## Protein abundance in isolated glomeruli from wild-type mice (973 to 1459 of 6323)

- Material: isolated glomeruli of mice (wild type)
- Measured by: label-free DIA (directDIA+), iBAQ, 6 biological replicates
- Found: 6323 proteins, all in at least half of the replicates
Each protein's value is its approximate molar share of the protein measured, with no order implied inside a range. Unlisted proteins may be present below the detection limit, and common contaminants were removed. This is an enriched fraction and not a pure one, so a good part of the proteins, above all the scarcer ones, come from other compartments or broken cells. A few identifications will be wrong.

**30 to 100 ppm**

| gene name | name |
| --- | --- |
| Acads | Short-chain specific acyl-CoA dehydrogenase, mitochondrial |
| Acadvl | Very long-chain specific acyl-CoA dehydrogenase, mitochondrial |
| Acin1 | Apoptotic chromatin condensation inducer in the nucleus |
| Acot9 | Acyl-coenzyme A thioesterase 9, mitochondrial |
| Acsf2 | Medium-chain acyl-CoA ligase ACSF2, mitochondrial |
| Actg1 | Actin, cytoplasmic 2 |
| Actr1b | Beta-centractin |
| Acyp2 | Acylphosphatase-2 |
| Ada | Adenosine deaminase |
| Add2 | Beta-adducin |
| Adh1 | Alcohol dehydrogenase 1 |
| Adk | Adenosine kinase |
| Ag2 | Uncharacterized protein C11orf96 homolog |
| Akap12 | A-kinase anchor protein 12 |
| Akr7a2 | Aflatoxin B1 aldehyde reductase member 2 |
| Alcam | CD166 antigen |
| Alpl | Alkaline phosphatase, tissue-nonspecific isozyme |
| Anp32e | Acidic leucine-rich nuclear phosphoprotein 32 family member E |
| Ap2a1 | AP-2 complex subunit alpha-1 |
| Ap2b1 | AP-2 complex subunit beta |
| Apex1 | DNA repair nuclease/redox regulator APEX1 |
| Apip | Methylthioribulose-1-phosphate dehydratase |
| Apoc1 | Apolipoprotein C-I |
| Arcn1 | Coatomer subunit delta |
| Arhgap17 | Rho GTPase-activating protein 17 |
| Arhgap24 | Rho GTPase-activating protein 24 |
| Arhgef12 | Rho guanine nucleotide exchange factor 12 |
| Arhgef16 | Rho guanine nucleotide exchange factor 16 |
| Arhgef17 | Rho guanine nucleotide exchange factor 17 |
| Arvcf | Splicing regulator ARVCF |
| Atic | Bifunctional purine biosynthesis protein ATIC |
| Atp1b2 | Sodium/potassium-transporting ATPase subunit beta-2 |
| Atp2a2 | Sarcoplasmic/endoplasmic reticulum calcium ATPase 2 |
| Atp2b1 | Plasma membrane calcium-transporting ATPase 1 |
| Atp5f1c | ATP synthase F(1) complex subunit gamma, mitochondrial |
| Atp5pb | ATP synthase peripheral stalk subunit b, mitochondrial |
| Atp6v1f | V-type proton ATPase subunit F |
| Atxn2l | Ataxin-2-like protein |
| Baiap2 | BAR/IMD domain-containing adapter protein 2 |
| Bcas2 | Pre-mRNA-splicing factor SPF27 |
| Bcl7b | B-cell CLL/lymphoma 7 protein family member B |
| Blvra | Biliverdin reductase A |
| Bpnt1 | 3'(2'),5'-bisphosphate nucleotidase 1 |
| Btf3l4 | Transcription factor BTF3 homolog 4 |
| Bub3 | Mitotic checkpoint protein BUB3 |
| C4b | Complement C4-B |
| Cacna2d1 | Voltage-dependent calcium channel subunit alpha-2/delta-1 |
| Cadm4 | Cell adhesion molecule 4 |
| Calb1 | Calbindin |
| Camk2d | Calcium/calmodulin-dependent protein kinase type II subunit delta |
| Camp | Cathelicidin antimicrobial peptide |
| Canx | Calnexin |
| Capns1 | Calpain small subunit 1 |
| Ccar1 | Cell division cycle and apoptosis regulator protein 1 |
| Ccdc124 | Coiled-coil domain-containing protein 124 |
| Ccs | Copper chaperone for superoxide dismutase |
| Cct4 | T-complex protein 1 subunit delta |
| Cct7 | T-complex protein 1 subunit eta |
| Cd200 | OX-2 membrane glycoprotein |
| Cd34 | Hematopoietic progenitor cell antigen CD34 |
| Cd40 | Tumor necrosis factor receptor superfamily member 5 |
| Cd81 | CD81 antigen |
| Cda | Cytidine deaminase |
| Cenpv | Centromere protein V |
| Ces2e | Pyrethroid hydrolase Ces2e |
| Cfh | Complement factor H |
| Chchd2 | Coiled-coil-helix-coiled-coil-helix domain-containing protein 2 |
| Chchd5 | Coiled-coil-helix-coiled-coil-helix domain-containing protein 5 |
| Chchd6 | MICOS complex subunit Mic25 |
| Chchd7 | Coiled-coil-helix-coiled-coil-helix domain-containing protein 7 |
| Chmp1b1 | Charged multivesicular body protein 1B1 |
| Chmp2a | Charged multivesicular body protein 2a |
| Chmp4b | Charged multivesicular body protein 4b |
| Chmp6 | Charged multivesicular body protein 6 |
| Ciao2b | Cytosolic iron-sulfur assembly component 2B |
| Cmc4 | Cx9C motif-containing protein 4 |
| Cnn1 | Calponin-1 |
| Cnrip1 | CB1 cannabinoid receptor-interacting protein 1 |
| Col4a1 | Collagen alpha-1(IV) chain |
| Col6a3 | Collagen, type VI, alpha 3 |
| Colgalt1 | Procollagen galactosyltransferase 1 |
| Commd6 | COMM domain-containing protein 6 |
| Commd9 | COMM domain-containing protein 9 |
| Copa | Coatomer subunit alpha |
| Cope | Coatomer subunit epsilon |
| Cr1l | Complement component receptor 1-like protein |
| Crb2 | Protein crumbs homolog 2 |
| Csnk2b | Casein kinase II subunit beta |
| Cspg4 | Chondroitin sulfate proteoglycan 4 |
| Cstf2 | Cleavage stimulation factor subunit 2 |
| Ctbp1 | C-terminal-binding protein 1 |
| Ctnnb1 | Catenin beta-1 |
| Cyfip1 | Cytoplasmic FMR1-interacting protein 1 |
| Cyp4b1 | Cytochrome P450 4B1 |
| Dab2 | Disabled homolog 2 |
| Dao | D-amino-acid oxidase |
| Dapk3 | Death-associated protein kinase 3 |
| Dbn1 | Drebrin |
| Dcps | m7GpppX diphosphatase |
| Dctn1 | Dynactin subunit 1 |
| Ddah1 | N(G),N(G)-dimethylarginine dimethylaminohydrolase 1 |
| Ddx1 | ATP-dependent RNA helicase DDX1 |
| Ddx19a | ATP-dependent RNA helicase DDX19A |
| Ddx21 | Nucleolar RNA helicase 2 |
| Dnaja2 | DnaJ homolog subfamily A member 2 |
| Dnaja3 | DnaJ homolog subfamily A member 3, mitochondrial |
| Dnajb1 | DnaJ homolog subfamily B member 1 |
| Dnajb11 | DnaJ homolog subfamily B member 11 |
| Dnajb4 | DnaJ homolog subfamily B member 4 |
| Dnm2 | Dynamin-2 |
| Dtnb | Dystrobrevin beta |
| Dus3l | tRNA-dihydrouridine(47) synthase [NAD(P)(+)]-like |
| Dync1h1 | Cytoplasmic dynein 1 heavy chain 1 |
| Dync1li1 | Cytoplasmic dynein 1 light intermediate chain 1 |
| Eef1g | Elongation factor 1-gamma |
| Eif1b | Eukaryotic translation initiation factor 1b |
| Eif2b3 | Eukaryotic translation initiation factor 2B, subunit 3 |
| Eif2s2 | Eukaryotic translation initiation factor 2 subunit 2 |
| Eif2s3x | Eukaryotic translation initiation factor 2 subunit 3, X-linked |
| Eif3a | Eukaryotic translation initiation factor 3 subunit A |
| Eif3c | Eukaryotic translation initiation factor 3 subunit C |
| Eif3i | Eukaryotic translation initiation factor 3 subunit I |
| Eif4b | Eukaryotic translation initiation factor 4B |
| Eif4e | Eukaryotic translation initiation factor 4E |
| Eif4ebp2 | Eukaryotic translation initiation factor 4E-binding protein 2 |
| Eif5 | Eukaryotic translation initiation factor 5 |
| Elmo2 | Engulfment and cell motility protein 2 |
| Emc7 | Endoplasmic reticulum membrane protein complex subunit 7 |
| Emc8 | ER membrane protein complex subunit 8 |
| Endog | Endonuclease G, mitochondrial |
| Epb41l5 | Band 4.1-like protein 5 |
| Epn3 | Epsin-3 |
| Eprs1 | Bifunctional glutamate/proline--tRNA ligase |
| Erc1 | ELKS/Rab6-interacting/CAST family member 1 |
| Esam | Endothelial cell-selective adhesion molecule |
| Esd | S-formylglutathione hydrolase |
| Esyt1 | Extended synaptotagmin-1 |
| Exoc7 | Exocyst complex component 7 |
| Fahd1 | Oxaloacetate tautomerase FAHD1, mitochondrial |
| Fam107b | Protein FAM107B |
| Fam98b | Protein FAM98B |
| Fbn1 | Fibrillin-1 |
| Fbp1 | Fructose-1,6-bisphosphatase 1 |
| Fen1 | Flap endonuclease 1 |
| Fga | Fibrinogen alpha chain |
| Fgd5 | FYVE, RhoGEF and PH domain-containing protein 5 |
| Fhod1 | FH1/FH2 domain-containing protein 1 |
| Fkbp3 | Peptidyl-prolyl cis-trans isomerase FKBP3 |
| Fkbp4 | Peptidyl-prolyl cis-trans isomerase FKBP4 |
| Flot2 | Flotillin-2 |
| Fmnl3 | Formin-like protein 3 |
| Fn1 | Fibronectin |
| Fxr1 | RNA-binding protein FXR1 |
| Gatd1 | Glutamine amidotransferase-like class 1 domain-containing protein 1 |
| Gcsh | Glycine cleavage system H protein, mitochondrial |
| Gfer | FAD-linked sulfhydryl oxidase ALR |
| Ggt1 | Glutathione hydrolase 1 proenzyme |
| Ggt5 | Glutathione hydrolase 5 proenzyme |
| Git1 | ARF GTPase-activating protein GIT1 |
| Glrx5 | Glutaredoxin-related protein 5, mitochondrial |
| Gmfg | Glia maturation factor gamma |
| Gna11 | Guanine nucleotide-binding protein subunit alpha-11 |
| Gng11 | Guanine nucleotide-binding protein G(I)/G(S)/G(O) subunit gamma-11 |
| Gns | N-acetylglucosamine-6-sulfatase |
| Golga2 | Golgin subfamily A member 2 |
| Gon7 | EKC/KEOPS complex subunit GON7 |
| Gpx7 | Glutathione peroxidase 7 |
| Grap | GRB2-related adapter protein |
| Grhpr | Glyoxylate reductase/hydroxypyruvate reductase |
| Grpel1 | GrpE protein homolog 1, mitochondrial |
| Gtf2b | Transcription initiation factor IIB |
| Gtpbp1 | GTP-binding protein 1 |
| Gulp1 | PTB domain-containing engulfment adapter protein 1 |
| H1f10 | H1 histone family, member X |
| H2-L | H-2 class I histocompatibility antigen, L-D alpha chain |
| Hagh | Hydroxyacylglutathione hydrolase, mitochondrial |
| Hcfc1 | Host cell factor 1 |
| Hddc3 | Guanosine-3',5'-bis(diphosphate) 3'-pyrophosphohydrolase MESH1 |
| Hdlbp | Vigilin |
| Hip1 | Huntingtin-interacting protein 1 |
| Hk1 | Hexokinase-1 |
| Hmgn1 | Non-histone chromosomal protein HMG-14 |
| Hnrnpll | Heterogeneous nuclear ribonucleoprotein L-like |
| Hnrnpul1 | Heterogeneous nuclear ribonucleoprotein U-like protein 1 |
| Hsd17b4 | Peroxisomal multifunctional enzyme type 2 |
| Hsd17b8 | (3R)-3-hydroxyacyl-CoA dehydrogenase |
| Hsp90aa1 | Heat shock protein HSP 90-alpha |
| Hspa4 | Heat shock 70 kDa protein 4 |
| Htra2 | Serine protease HTRA2, mitochondrial |
| Hyal2 | Hyaluronidase-2 |
| Icam1 | Intercellular adhesion molecule 1 |
| Idh3g | Isocitrate dehydrogenase [NAD] subunit gamma 1, mitochondrial |
| Ifi35 | Interferon-induced 35 kDa protein homolog |
| Igbp1 | Immunoglobulin-binding protein 1 |
| Igfbp5 | Insulin-like growth factor-binding protein 5 |
| Ighm | Immunoglobulin heavy constant mu |
| Igkv6-23 | Immunoglobulin kappa variable 6-23 |
| Ik | Protein Red |
| Ilkap | Integrin-linked kinase-associated serine/threonine phosphatase 2C |
| Immt | MICOS complex subunit Mic60 |
| Iqgap2 | Ras GTPase-activating-like protein IQGAP2 |
| Isca2 | Iron-sulfur cluster assembly 2 homolog, mitochondrial |
| Isyna1 | Inositol-3-phosphate synthase 1 |
| Itga1 | Integrin alpha-1 |
| Itgb5 | Integrin beta-5 |
| Jup | Junction plakoglobin |
| Kank1 | KN motif and ankyrin repeat domains 1 |
| Khdrbs1 | KH domain-containing, RNA-binding, signal transduction-associated protein 1 |
| Khk | Ketohexokinase |
| Klc1 | Kinesin light chain 1 |
| Lama2 | Laminin subunit alpha-2 |
| Lamtor1 | Ragulator complex protein LAMTOR1 |
| Lamtor2 | Ragulator complex protein LAMTOR2 |
| Lap3 | Cytosol aminopeptidase |
| Lbr | Delta(14)-sterol reductase LBR |
| Ldha | L-lactate dehydrogenase A chain |
| Lgals3 | Galectin-3 |
| Lgals3bp | Galectin-3-binding protein |
| Lgals9 | Galectin-9 |
| Lgalsl | Galectin-related protein |
| Limch1 | LIM and calponin homology domains-containing protein 1 |
| Llph | Protein LLP homolog |
| Lman1 | Protein ERGIC-53 |
| Lrrc47 | Leucine-rich repeat-containing protein 47 |
| Lsm2 | U6 snRNA-associated Sm-like protein LSm2 |
| Lsm6 | U6 snRNA-associated Sm-like protein LSm6 |
| Lta4h | Leukotriene A-4 hydrolase |
| Luc7l | Putative RNA-binding protein Luc7-like 1 |
| Luzp1 | Leucine zipper protein 1 |
| Ly6a | Lymphocyte antigen 6A-2/6E-1 |
| Lyrm4 | LYR motif-containing protein 4 |
| Manf | Mesencephalic astrocyte-derived neurotrophic factor |
| Map1s | Microtubule-associated protein 1S |
| Mapk1 | Mitogen-activated protein kinase 1 |
| Mat2a | S-adenosylmethionine synthase isoform type-2 |
| Mat2b | Methionine adenosyltransferase 2 subunit beta |
| Mbd2 | Methyl-CpG-binding domain protein 2 |
| Mbnl2 | Muscleblind-like protein 2 |
| Mcam | Cell surface glycoprotein MUC18 |
| Mcee | Methylmalonyl-CoA epimerase, mitochondrial |
| Mcts1 | Malignant T-cell-amplified sequence 1 |
| Mdp1 | Magnesium-dependent phosphatase 1 |
| Meis2 | Homeobox protein Meis2 |
| Mesd | LRP chaperone MESD |
| Metap1 | Methionine aminopeptidase 1 |
| Metap2 | Methionine aminopeptidase 2 |
| Mettl26 | Methyltransferase-like 26 |
| Mgll | Monoglyceride lipase |
| Mlf2 | Myeloid leukemia factor 2 |
| Mpp1 | 55 kDa erythrocyte membrane protein |
| Mpst | 3-mercaptopyruvate sulfurtransferase |
| Mrfap1 | MORF4 family-associated protein 1 |
| Mrgprf | Mas-related G-protein coupled receptor member F |
| Mrps28 | Small ribosomal subunit protein bS1m |
| Mrps34 | Small ribosomal subunit protein mS34 |
| Mta2 | Metastasis-associated protein MTA2 |
| Mtarc2 | Mitochondrial amidoxime reducing component 2 |
| Mtco2 | Cytochrome c oxidase subunit 2 |
| Mvb12a | Multivesicular body subunit 12A |
| Myct1 | Myc target protein 1 |
| Myg1 | MYG1 exonuclease |
| Myo18a | Unconventional myosin-XVIIIa |
| Naa50 | N-alpha-acetyltransferase 50 |
| Naalad2 | N-acetylated-alpha-linked acidic dipeptidase 2 |
| Nans | N-acetylneuraminate-9-phosphate synthase |
| Nap1l4 | Nucleosome assembly protein 1-like 4 |
| Nars1 | Asparagine--tRNA ligase, cytoplasmic |
| Nck2 | Cytoplasmic protein NCK2 |
| Nde1 | Nuclear distribution protein nudE homolog 1 |
| Ndrg1 | Protein NDRG1 |
| Ndufa1 | NADH dehydrogenase [ubiquinone] 1 alpha subcomplex subunit 1 |
| Ndufa10 | NADH dehydrogenase [ubiquinone] 1 alpha subcomplex subunit 10, mitochondrial |
| Ndufa11 | NADH dehydrogenase [ubiquinone] 1 alpha subcomplex subunit 11 |
| Ndufb5 | NADH dehydrogenase [ubiquinone] 1 beta subcomplex subunit 5, mitochondrial |
| Ndufs1 | NADH-ubiquinone oxidoreductase 75 kDa subunit, mitochondrial |
| Nectin2 | Nectin-2 |
| Nipsnap2 | Protein NipSnap homolog 2 |
| Nkiras2 | NF-kappa-B inhibitor-interacting Ras-like protein 2 |
| Nolc1 | Nucleolar and coiled-body phosphoprotein 1 |
| Nop56 | Nucleolar protein 56 |
| Nostrin | Nostrin |
| Npr1 | Atrial natriuretic peptide receptor 1 |
| Nrip2 | Nuclear receptor-interacting protein 2 |
| Nudc | Nuclear migration protein nudC |
| Numa1 | Nuclear mitotic apparatus protein 1 |
| Numbl | Numb-like protein |
| Nup35 | Nucleoporin NUP35 |
| Nup62 | Nuclear pore glycoprotein p62 |
| Ociad1 | OCIA domain-containing protein 1 |
| Ola1 | Obg-like ATPase 1 |
| P01631 | Ig kappa chain V-II region 26-10 |
| P10404 | MLV-related proviral Env polyprotein |
| P2rx4 | P2X purinoceptor 4 |
| Pacsin3 | Protein kinase C and casein kinase II substrate protein 3 |
| Pbx1 | Pre-B-cell leukemia transcription factor 1 |
| Pc | Pyruvate carboxylase, mitochondrial |
| Pcbd1 | Pterin-4-alpha-carbinolamine dehydratase |
| Pcca | Propionyl-CoA carboxylase alpha chain, mitochondrial |
| Pck2 | Phosphoenolpyruvate carboxykinase [GTP], mitochondrial |
| Pcna | Proliferating cell nuclear antigen |
| Pcyt1a | Choline-phosphate cytidylyltransferase A |
| Pdcd5 | Programmed cell death protein 5 |
| Pdcd6ip | Programmed cell death 6-interacting protein |
| Pdxk | Pyridoxal kinase |
| Pecr | Peroxisomal trans-2-enoyl-CoA reductase |
| Pet117 | Protein PET117 homolog, mitochondrial |
| Pfdn2 | Prefoldin subunit 2 |
| Pgp | Glycerol-3-phosphate phosphatase |
| Phactr4 | Phosphatase and actin regulator 4 |
| Phf5a | PHD finger-like domain-containing protein 5A |
| Pin4 | Peptidyl-prolyl cis-trans isomerase NIMA-interacting 4 |
| Pitpna | Phosphatidylinositol transfer protein alpha isoform |
| Pkn1 | Serine/threonine-protein kinase N1 |
| Plekhf2 | Pleckstrin homology domain-containing family F member 2 |
| Plpbp | Pyridoxal phosphate homeostasis protein |
| Plxnb2 | Plexin-B2 |
| Poldip3 | Polymerase delta-interacting protein 3 |
| Pole3 | DNA polymerase epsilon subunit 3 |
| Polr2c | DNA-directed RNA polymerase II subunit RPB3 |
| Ppa1 | Inorganic pyrophosphatase |
| Ppa2 | Inorganic pyrophosphatase 2, mitochondrial |
| Ppfibp1 | Liprin-beta-1 |
| Ppp1cc | Serine/threonine-protein phosphatase PP1-gamma catalytic subunit |
| Ppp1r12c | Protein phosphatase 1 regulatory subunit 12C |
| Ppp1r2 | Protein phosphatase inhibitor 2 |
| Ppp1r8 | Nuclear inhibitor of protein phosphatase 1 |
| Ppp1r9b | Neurabin-2 |
| Ppp2cb | Serine/threonine-protein phosphatase 2A catalytic subunit beta isoform |
| Ppp6c | Serine/threonine-protein phosphatase 6 catalytic subunit |
| Ppt1 | Palmitoyl-protein thioesterase 1 |
| Pqbp1 | Polyglutamine-binding protein 1 |
| Prdx3 | Thioredoxin-dependent peroxide reductase, mitochondrial |
| Prkaa1 | 5'-AMP-activated protein kinase catalytic subunit alpha-1 |
| Prpf19 | Pre-mRNA-processing factor 19 |
| Prpsap1 | Phosphoribosyl pyrophosphate synthase-associated protein 1 |
| Psip1 | PC4 and SFRS1-interacting protein |
| Psma5 | Proteasome subunit alpha type-5 |
| Psmb1 | Proteasome subunit beta type-1 |
| Psmb2 | Proteasome subunit beta type-2 |
| Psmb6 | Proteasome subunit beta type-6 |
| Psmc1 | 26S proteasome regulatory subunit 4 |
| Psmc2 | 26S proteasome regulatory subunit 7 |
| Psmc4 | 26S proteasome regulatory subunit 6B |
| Psmc5 | 26S proteasome regulatory subunit 8 |
| Psmd4 | 26S proteasome non-ATPase regulatory subunit 4 |
| Psmd7 | 26S proteasome non-ATPase regulatory subunit 7 |
| Psmd9 | 26S proteasome non-ATPase regulatory subunit 9 |
| Psmf1 | Proteasome inhibitor PI31 subunit |
| Pspc1 | Paraspeckle component 1 |
| Ptgr2 | Prostaglandin reductase 2 |
| Ptk7 | Inactive tyrosine-protein kinase 7 |
| Ptma | Prothymosin alpha |
| Ptpa | Serine/threonine-protein phosphatase 2A activator |
| Ptrh2 | Peptidyl-tRNA hydrolase 2, mitochondrial |
| Pwwp3a | PWWP domain-containing DNA repair factor 3A |
| Q8C3W1 | Uncharacterized protein C1orf198 homolog |
| Q91V76 | Ester hydrolase C11orf54 homolog |
| Qdpr | Dihydropteridine reductase |
| Rab10 | Ras-related protein Rab-10 |
| Rab14 | Ras-related protein Rab-14 |
| Rab18 | Ras-related protein Rab-18 |
| Rab21 | Ras-related protein Rab-21 |
| Rab35 | Ras-related protein Rab-35 |
| Rab5a | Ras-related protein Rab-5A |
| Rab5b | Ras-related protein Rab-5B |
| Rab6a | Ras-related protein Rab-6A |
| Rabac1 | Prenylated Rab acceptor protein 1 |
| Rars1 | Arginine--tRNA ligase, cytoplasmic |
| Rbbp4 | Histone-binding protein RBBP4 |
| Rbfox2 | RNA binding protein fox-1 homolog 2 |
| Rbmxl1 | RNA binding motif protein, X-linked-like-1 |
| Rbp1 | Retinol-binding protein 1 |
| Rcn2 | Reticulocalbin-2 |
| Rexo2 | Oligoribonuclease, mitochondrial |
| Rfk | Riboflavin kinase |
| Rflna | Refilin-A |
| Rnf2 | E3 ubiquitin-protein ligase RING2 |
| Rnf7 | RING-box protein 2 |
| Robo4 | Roundabout homolog 4 |
| Rock1 | Rho-associated protein kinase 1 |
| Romo1 | Reactive oxygen species modulator 1 |
| Rplp1 | Large ribosomal subunit protein P1 |
| Rpn1 | Dolichyl-diphosphooligosaccharide--protein glycosyltransferase subunit 1 |
| Rpn2 | Dolichyl-diphosphooligosaccharide--protein glycosyltransferase subunit 2 |
| Rprd1b | Regulation of nuclear pre-mRNA domain-containing protein 1B |
| Rras | Ras-related protein R-Ras |
| Rrbp1 | Ribosome-binding protein 1 |
| Rsl1d1 | Ribosomal L1 domain-containing protein 1 |
| Rsu1 | Ras suppressor protein 1 |
| RTRAF | RNA transcription, translation and transport factor protein |
| Sae1 | SUMO-activating enzyme subunit 1 |
| Safb | Scaffold attachment factor B1 |
| Samhd1 | Deoxynucleoside triphosphate triphosphohydrolase SAMHD1 |
| Sanbr | SANT and BTB domain regulator of class switch recombination |
| Sars1 | Serine--tRNA ligase, cytoplasmic |
| Sbspon | Somatomedin-B and thrombospondin type-1 domain-containing protein |
| Sdf2 | Stromal cell-derived factor 2 |
| Sdf2l1 | Stromal cell-derived factor 2-like protein 1 |
| Sec24c | Sec24 related gene family, member C (S. cerevisiae) |
| Selenbp1 | Methanethiol oxidase |
| Selenof | Selenoprotein F |
| Septin8 | Septin-8 |
| Serpina1d | Alpha-1-antitrypsin 1-4 |
| Serpinb6 | Serpin B6 |
| Sf3a1 | Splicing factor 3A subunit 1 |
| Sf3a3 | Splicing factor 3A subunit 3 |
| Sfxn1 | Sideroflexin-1 |
| Sgta | Small glutamine-rich tetratricopeptide repeat-containing protein alpha |
| Sh3bgrl | Adapter Sh3bgrl |
| Skp1 | S-phase kinase-associated protein 1 |
| Skt | Sickle tail protein |
| Slain2 | SLAIN motif-containing protein 2 |
| Slc25a24 | Mitochondrial adenyl nucleotide antiporter SLC25A24 |
| Slc25a3 | Solute carrier family 25 member 3 |
| Slc25a4 | ADP/ATP translocase 1 |
| Slc9a1 | Sodium/hydrogen exchanger 1 |
| Slk | STE20-like serine/threonine-protein kinase |
| Smap2 | Stromal membrane-associated protein 2 |
| Smarcb1 | SWI/SNF-related matrix-associated actin-dependent regulator of chromatin subfamily B member 1 |
| Smarcc2 | SWI/SNF complex subunit SMARCC2 |
| Smarcd3 | SWI/SNF-related matrix-associated actin-dependent regulator of chromatin subfamily D member 3 |
| Smarce1 | SWI/SNF-related matrix-associated actin-dependent regulator of chromatin subfamily E member 1 |
| Smc1a | Structural maintenance of chromosomes protein 1A |
| Smc3 | Structural maintenance of chromosomes protein 3 |
| Snap29 | Synaptosomal-associated protein 29 |
| Snrnp70 | U1 small nuclear ribonucleoprotein 70 kDa |
| Snrpb2 | U2 small nuclear ribonucleoprotein B'' |
| Sntb1 | Beta-1-syntrophin |
| Sod2 | Superoxide dismutase [Mn], mitochondrial |
| Sord | Sorbitol dehydrogenase |
| Sp100 | Nuclear autoantigen Sp-100 |
| Sparc | SPARC |
| Sqstm1 | Sequestosome-1 |
| Srp19 | Signal recognition particle 19 kDa protein |
| Srrt | Serrate RNA effector molecule homolog |
| Srsf10 | Serine/arginine-rich splicing factor 10 |
| Srsf11 | Serine and arginine-rich splicing factor 11 |
| Srsf9 | Serine/arginine-rich splicing factor 9 |
| Ssr4 | Translocon-associated protein subunit delta |
| Steap3 | Metalloreductase STEAP3 |
| Stub1 | E3 ubiquitin-protein ligase CHIP |
| Stx7 | Syntaxin-7 |
| Stxbp1 | Syntaxin-binding protein 1 |
| Sucla2 | Succinate--CoA ligase [ADP-forming] subunit beta, mitochondrial |
| Suclg2 | Succinate--CoA ligase [GDP-forming] subunit beta, mitochondrial |
| Sult1d1 | Sulfotransferase 1 family member D1 |
| Sun2 | SUN domain-containing protein 2 |
| Taf9b | Transcription initiation factor TFIID subunit 9B |
| Tbcb | Tubulin-folding cofactor B |
| Tcea1 | Transcription elongation factor A protein 1 |
| Thoc7 | THO complex subunit 7 homolog |
| Thrap3 | Thyroid hormone receptor-associated protein 3 |
| Timm13 | Mitochondrial import inner membrane translocase subunit Tim13 |
| Timm8b | Mitochondrial import inner membrane translocase subunit Tim8 B |
| Timm9 | Mitochondrial import inner membrane translocase subunit Tim9 |
| Tmem115 | Transmembrane protein 115 |
| Tpp1 | Tripeptidyl-peptidase 1 |
| Tppp | Tubulin polymerization-promoting protein |
| Tpr | Nucleoprotein TPR |
| Trim25 | E3 ubiquitin/ISG15 ligase TRIM25 |
| Trip10 | Cdc42-interacting protein 4 |
| Tspan9 | Tetraspanin-9 |
| Tubb3 | Tubulin beta-3 chain |
| Twf2 | Twinfilin-2 |
| Txndc5 | Thioredoxin domain-containing protein 5 |
| Uaca | Uveal autoantigen with coiled-coil domains and ankyrin repeats |
| Uap1l1 | UDP-N-acetylhexosamine pyrophosphorylase-like protein 1 |
| Ubap2l | Ubiquitin-associated protein 2-like |
| Ube2m | NEDD8-conjugating enzyme Ubc12 |
| Ubxn1 | UBX domain-containing protein 1 |
| Ubxn6 | UBX domain-containing protein 6 |
| Ufm1 | Ubiquitin-fold modifier 1 |
| Upf1 | Regulator of nonsense transcripts 1 |
| Vapa | Vesicle-associated membrane protein-associated protein A |
| Vbp1 | Prefoldin subunit 3 |
| Vdac3 | Non-selective voltage-gated ion channel VDAC3 |
| Vps29 | Vacuolar protein sorting-associated protein 29 |
| Vps35 | Vacuolar protein sorting-associated protein 35 |
| Vps37c | Vacuolar protein sorting-associated protein 37C |
| Vps4a | Vacuolar protein sorting-associated protein 4A |
| Vps4b | Vacuolar protein sorting-associated protein 4B |
| Vti1b | Vesicle transport through interaction with t-SNAREs homolog 1B |
| Vwa8 | von Willebrand factor A domain-containing protein 8 |
| Yy1 | Transcriptional repressor protein YY1 |
| Zfr | Zinc finger RNA-binding protein |
| Znf207 | BUB3-interacting and GLEBS motif-containing protein ZNF207 |
| Znf706 | Zinc finger protein 706 |